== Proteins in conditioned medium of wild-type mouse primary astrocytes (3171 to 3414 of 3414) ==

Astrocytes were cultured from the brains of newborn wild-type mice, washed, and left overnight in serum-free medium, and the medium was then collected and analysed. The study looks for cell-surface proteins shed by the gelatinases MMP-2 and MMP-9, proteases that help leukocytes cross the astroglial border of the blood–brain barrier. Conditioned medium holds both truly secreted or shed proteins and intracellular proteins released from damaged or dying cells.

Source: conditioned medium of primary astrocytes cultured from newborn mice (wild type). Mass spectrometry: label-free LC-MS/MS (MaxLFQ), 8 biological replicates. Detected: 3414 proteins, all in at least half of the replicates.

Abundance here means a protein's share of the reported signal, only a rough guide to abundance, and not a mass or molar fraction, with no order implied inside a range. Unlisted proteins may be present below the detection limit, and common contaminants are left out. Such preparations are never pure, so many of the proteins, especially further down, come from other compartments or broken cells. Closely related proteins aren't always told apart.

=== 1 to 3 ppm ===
Abca1 [P41233]: known location: cell membrane and endosome; Abcf2 [Q99LE6]; Abcf3 [Q8K268]; Ablim1 [Q8K4G5]: known location: cytoplasm and cytoskeleton; Acad9 [Q8JZN5]: known location: mitochondrion; Acads [Q07417]: known location: mitochondrion; Accs [A2AIG8]; Acss1 [Q99NB1]: known location: mitochondrion; Adamtsl2 [Q7TSK7]: known location: secreted; Aktip [Q64362]: known location: cytoplasm and cell membrane; Ankrd40 [Q5SUE8]; Aplp1 [Q03157]: known location: cell membrane and cytoplasm.
Arap1 [Q4LDD4]: known location: cytoplasm and Golgi; Arfgap3 [Q9D8S3]: known location: cytoplasm and Golgi; Arhgef10 [Q8C033]; Arhgef40 [Q3UPH7]: known location: cytoplasm; Arih2 [Q9Z1K6]: known location: nucleus and cytoplasm; Atg16l1 [Q8C0J2]: known location: cytoplasm and preautophagosomal structure membrane; Atp5me [Q06185]: known location: mitochondrion; B3gat3 [P58158]: known location: Golgi; B4galt4 [Q9JJ04]: known location: Golgi and secreted; Bcas3 [Q8CCN5]: known location: nucleus and cytoplasm; Bcat2 [O35855]: known location: mitochondrion; Bccip [Q9CWI3]: known location: nucleus and cytoplasm.
Bcr [Q6PAJ1]: known location: postsynaptic density and cell projection; Bles03 [Q8VD62]; Bsdc1 [Q80Y55]; C1qtnf12 [Q8R2Z0]: known location: secreted; Carmil1 [Q6EDY6]: known location: cytoplasm and cytoskeleton; Casp6 [O08738]: known location: cytoplasm and nucleus; Ccl9 [P51670]: known location: secreted; Ccn5 [Q9Z0G4]: known location: secreted; Cd151 [O35566]: known location: cell membrane; Cdkn2b [P55271]; Cemip [Q8BI06]: known location: nucleus and cytoplasm; Cend1 [Q9JKC6]: known location: membrane.
Cep83 [Q9D5R3]: known location: cytoplasm and cytoskeleton; Ciao1 [Q99KN2]: known location: cytoplasm; Cic [Q924A2]: known location: nucleus; Cnot1 [Q6ZQ08]: known location: cytoplasm and p-body; Cnot11 [Q9CWN7]: known location: cytoplasm and nucleus; Cnot2 [Q8C5L3]: known location: cytoplasm and nucleus; Cnot3 [Q8K0V4]: known location: nucleus and cytoplasm; Cnot4 [Q8BT14]: known location: cytoplasm and nucleus; Cnot9 [Q9JKY0]: known location: nucleus and cytoplasm; Cog1 [Q9Z160]: known location: Golgi; Colgalt1 [Q8K297]: known location: endoplasmic reticulum; Cpox [P36552]: known location: mitochondrion.
Cpsf1 [Q9EPU4]: known location: nucleus and nucleoplasm; Crbn [Q8C7D2]: known location: cytoplasm and nucleus; Csnk2a2 [O54833]: known location: nucleus and cytoplasm; Ctnnbl1 [Q9CWL8]: known location: nucleus; Cwc27 [Q3TKY6]: known location: nucleus; Dab2ip [Q3UHC7]: known location: cytoplasm and cell membrane; Dcaf7 [P61963]: known location: cytoplasm and nucleus; Dip2a [Q8BWT5]: known location: cell membrane and mitochondrion; Dkc1 [Q9ESX5]: known location: nucleus and nucleolus; Dnaja4 [Q9JMC3]: known location: membrane; Dvl2 [Q60838]: known location: cell membrane and cytoplasm; Dync2li1 [Q8K0T2]: known location: cytoplasm and cell projection.
Ech1 [O35459]: known location: mitochondrion and peroxisome; Eif2ak2 [Q03963]: known location: cytoplasm and nucleus; Elp6 [Q8BK75]: known location: cytoplasm and nucleus; Entpd5 [Q9WUZ9]: known location: endoplasmic reticulum and secreted; Ephx2 [P34914]: known location: cytoplasm and peroxisome; Erbin [Q80TH2]: known location: cell junction and hemidesmosome; Evl [P70429]: known location: cytoplasm and cytoskeleton; Exoc6b [A6H5Z3]; Exosc6 [Q8BTW3]: known location: cytoplasm and nucleus; Fam53c [Q8BXQ8]; Fam91a1 [Q3UVG3]: known location: Golgi and cytoplasmic vesicle; Fancg [Q9EQR6]: known location: nucleus.
Fbxo44 [Q8BK26]; Fbxo7 [Q3U7U3]: known location: cytoplasm and nucleus; Fcgr1 [P26151]: known location: cell membrane; Fggy [A2AJL3]; Fhod3 [Q76LL6]: known location: cytoplasm and cytoskeleton; Fip1l1 [Q9D824]: known location: nucleus; Flrt3 [Q8BGT1]: known location: cell membrane and presynaptic cell membrane; Gabpa [Q00422]: known location: nucleus; Gak [Q99KY4]: known location: cytoplasm and perinuclear region; Galnt17 [Q7TT15]: known location: Golgi; Gga3 [Q8BMI3]: known location: Golgi and endosome membrane; Ggact [Q923B0].
Gid8 [Q9D7M1]: known location: cytoplasm and nucleus; Glb1l [Q8VC60]: known location: secreted; Gna13 [P27601]: known location: membrane and melanosome; Gnpnat1 [Q9JK38]: known location: Golgi and endosome membrane; Golga2 [Q921M4]: known location: Golgi and endoplasmic reticulum; Golm2 [Q6P2L7]: known location: membrane; Gpn1 [Q8VCE2]: known location: cytoplasm and nucleus; Gpr37l1 [Q99JG2]: known location: cell membrane and cell projection; Gripap1 [Q8VD04]: known location: early endosome membrane and recycling endosome membrane; Gsdme [Q9Z2D3]: known location: cell membrane and cytoplasm; Hadha [Q8BMS1]: known location: mitochondrion; Hdac2 [P70288]: known location: nucleus and cytoplasm.
Hras [Q61411]: known location: cell membrane and Golgi; Hykk [Q5U5V2]: known location: cytoplasm; Ift56 [Q8BS45]: known location: cell projection and cilium; Il1rn [P25085]: known location: secreted and cytoplasm; Jmjd7 [P0C872]: known location: nucleus and cytoplasm; Jmjd8 [Q3TA59]: known location: endoplasmic reticulum and cytoplasm; Kifap3 [P70188]; Lgi3 [Q8K406]: known location: secreted and cytoplasmic vesicle; Lilrb4a/Lilrb4b [Q64281]: known location: cell membrane; Lrch1 [P62046]: known location: cytoplasm; Lrrc59 [Q922Q8]: known location: microsome membrane and endoplasmic reticulum; Mcmbp [Q8R3C0]: known location: nucleus.
Mea1 [Q64327]; Mettl13 [Q91YR5]: known location: cytoplasm and nucleus; Mettl21A [Q9CQL0]: known location: cytoplasm; Mgat4b [Q812F8]: known location: Golgi; Mme [Q61391]: known location: cell membrane; Mmut [P16332]: known location: mitochondrion and cytoplasm; Mpst [Q99J99]: known location: cytoplasm and mitochondrion; Mras [O08989]: known location: cell membrane; Mrpl1 [Q99N96]: known location: mitochondrion; Mrpl49 [Q9CQ40]: known location: mitochondrion; Mrrf [Q9D6S7]: known location: mitochondrion; Mrtfb [P59759]: known location: nucleus.
Mtmr6 [Q8VE11]: known location: cytoplasm and endoplasmic reticulum; Mup18/Mup6/Mup11/… [A2BIM8]: known location: secreted; Myh8 [P13542]: known location: cytoplasm and myofibril; Mzt2 [Q9CQ25]: known location: cytoplasm and cytoskeleton; Naa35 [Q6PHQ8]: known location: cytoplasm; Nbea [Q9EPN1]: known location: membrane and endomembrane system; Ndnf [Q8C119]: known location: secreted; Ndufab1 [Q9CR21]: known location: mitochondrion; Ndufaf2 [Q59J78]: known location: mitochondrion; Nelfb [Q8C4Y3]: known location: nucleus; Nipsnap2 [O55126]: known location: mitochondrion and cytoplasm; Nop56 [Q9D6Z1]: known location: nucleus and nucleolus.
Notch3 [Q61982]: known location: cell membrane and nucleus; Nr3c1 [P06537]: known location: cytoplasm and nucleus; Nrp2 [O35375]: known location: membrane; Nudt16 [Q6P3D0]: known location: nucleus and nucleolus; Nudt4 [Q8R2U6]: known location: cytoplasm; Numbl [O08919]: known location: cytoplasm; Nup58 [Q8R332]: known location: nucleus and nuclear pore complex; Os9 [Q8K2C7]: known location: endoplasmic reticulum; Otulin [Q3UCV8]: known location: cytoplasm; Parp1 [P11103]: known location: chromosome and nucleus; Pcbp4 [P57724]: known location: cytoplasm; Pcid2 [Q8BFV2]: known location: cytoplasm and nucleus.
Pcp4 [P63054]; Pcsk5 [Q04592]: known location: secreted and endomembrane system; Pdcl [Q9DBX2]: known location: cell projection and cilium; Pdgfrb [P05622]: known location: cell membrane and cytoplasmic vesicle; Pdlim3 [O70209]: known location: cytoplasm and myofibril; Phactr4 [Q501J7]: known location: cytoplasm and cell projection; Phax [Q9JJT9]: known location: nucleus and nucleoplasm; Phykpl [Q8R1K4]: known location: mitochondrion; Pi4kb [Q8BKC8]: known location: endomembrane system and mitochondrion; Pik3c3 [Q6PF93]: known location: midbody and late endosome; Pkp1 [P97350]: known location: nucleus and cytoplasm; Plcg2 [Q8CIH5]: known location: membrane raft.
Pmvk [Q9D1G2]: known location: cytoplasm and cytosol; Podxl [Q9R0M4]: known location: apical cell membrane and cell projection; Polr2a [P08775]: known location: nucleus and cytoplasm; Polr2j [O08740]: known location: nucleus; Pomgnt1 [Q91X88]: known location: Golgi; Ppm1l [Q8BHN0]: known location: membrane; Ppp1r21 [Q3TDD9]: known location: early endosome; Ppp1r8 [Q8R3G1]: known location: nucleus; Prkd1 [Q62101]: known location: cytoplasm and cell membrane; Prxl2a [Q9CYH2]: known location: cytoplasm and secreted; Ptpn13 [Q64512]: known location: cytoplasm and cytoskeleton; Ptpra [P18052]: known location: cell membrane and cell junction.
Pum2/Pum1 [Q80U58]: known location: cytoplasm and cytoplasmic granule; Pwp1 [Q99LL5]: known location: nucleus and nucleolus; Uncharacterized protein C2orf72 homolog (Q9CYS6); Ramac [Q9CQY2]: known location: nucleus; Rbsn [Q80Y56]: known location: cell membrane and early endosome membrane; Retreg2 [Q6NS82]: known location: endoplasmic reticulum; Rhoc [Q62159]: known location: cell membrane and cleavage furrow; Ripor1 [Q68FE6]: known location: cytoplasm and Golgi; Rpe [Q8VEE0]; Rpia [P47968]; Rprd1a [Q8VDS4]: known location: nucleus; Rrp1 [P56183]: known location: nucleus and nucleolus.
Samd4a [Q8CBY1]: known location: cytoplasm and cell projection; Sardh [Q99LB7]: known location: mitochondrion; Scrib [Q80U72]: known location: cell membrane and cell junction; Selenoo [Q9DBC0]: known location: mitochondrion; Serhl [Q9EPB5]: known location: cytoplasm and perinuclear region; Serpinb2 [P12388]: known location: cytoplasm and secreted; Sfxn3 [Q91V61]: known location: mitochondrion; Shc1 [P98083]: known location: cytoplasm and cell junction; Shroom2 [A2ALU4]: known location: apical cell membrane and cell junction; Shroom3 [Q9QXN0]: known location: cell junction and adherens junction; Sirt5 [Q8K2C6]: known location: mitochondrion and cytoplasm; Slc12a7/Slc12a4 [Q9WVL3]: known location: cell membrane.
Slc22a23 [Q3UHH2]: known location: membrane; Slc44a1 [Q6X893]: known location: cell membrane and mitochondrion; Slc4a7 [Q8BTY2]: known location: basolateral cell membrane and apical cell membrane; Sltm [Q8CH25]: known location: nucleus; Son [Q9QX47]: known location: nucleus; Srp9 [P49962]: known location: cytoplasm; St3gal5 [O88829]: known location: Golgi; Stk4 [Q9JI11]: known location: cytoplasm and nucleus; Stn1 [Q8K2X3]: known location: nucleus and chromosome; Tango2 [P54797]: known location: cytoplasm and mitochondrion; Tbc1d13 [Q8R3D1]: known location: membrane and cytoplasm; Tbc1d23 [Q8K0F1]: known location: Golgi and cytoplasmic vesicle.
Tle5 [P63002]: known location: nucleus; Tnfaip8 [Q921Z5]: known location: cytoplasm; Tnn [Q80Z71]: known location: secreted and extracellular space; Tradd [Q3U0V2]: known location: nucleus and cytoplasm; Tsen34 [Q8BMZ5]: known location: nucleus and nucleolus; Ttc27 [Q8CD92]; Ttc39b [Q8BYY4]; Ttc5 [Q99LG4]: known location: nucleus and cytoplasm; Ube2r2 [Q6ZWZ2]; Ubr2 [Q6WKZ8]: known location: nucleus and chromosome; Vdac3 [Q60931]: known location: mitochondrion and membrane; Vipas39 [Q8BGQ1]: known location: cytoplasm and cytoplasmic vesicle.
Vps11 [Q91W86]: known location: late endosome membrane and lysosome; Vps18 [Q8R307]: known location: late endosome membrane and lysosome; Vps33a [Q9D2N9]: known location: cytoplasmic vesicle and late endosome membrane; Vps50 [Q8CI71]: known location: recycling endosome and membrane; Wwc2 [Q6NXJ0]: known location: cytoplasm and cytosol.

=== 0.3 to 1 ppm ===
Bbs7 [Q8K2G4]: known location: cell projection and cilium membrane; Cdc73 [Q8JZM7]: known location: nucleus; Cpb2 [Q9JHH6]: known location: secreted; Enpp5 [Q9EQG7]: known location: secreted and membrane; Grwd1 [Q810D6]: known location: nucleus and nucleolus; Gtpbp1 [O08582]: known location: cytoplasm; Heatr5a [Q5PRF0]; Klhl22 [Q99JN2]: known location: cytoplasm and cytosol; Man2a2 [Q8BRK9]: known location: Golgi; Myh4 [Q5SX39]: known location: cytoplasm and myofibril; Ncstn [P57716]: known location: membrane and cytoplasmic vesicle membrane; Nrbp2 [Q91V36]: known location: cytoplasm; Ptges2 [Q8BWM0]: known location: Golgi and nucleus.
Ptk2b [Q9QVP9]: known location: cytoplasm and perinuclear region; Rabgap1l [A6H6A9]: known location: early endosome and Golgi; Rpap1 [Q80TE0]: known location: nucleus; Senp8 [Q9D2Z4]; Sh3kbp1 [Q8R550]: known location: cytoplasm and cytoskeleton; Snrpg [P62309]: known location: cytoplasm and cytosol; Sphk2 [Q9JIA7]: known location: lysosome and cytoplasm; Vps39 [Q8R5L3]: known location: cytoplasm and lysosome; Zw10 [O54692]: known location: cytoplasm and endoplasmic reticulum.

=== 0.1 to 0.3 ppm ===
Lipe [P54310]: known location: cell membrane and membrane.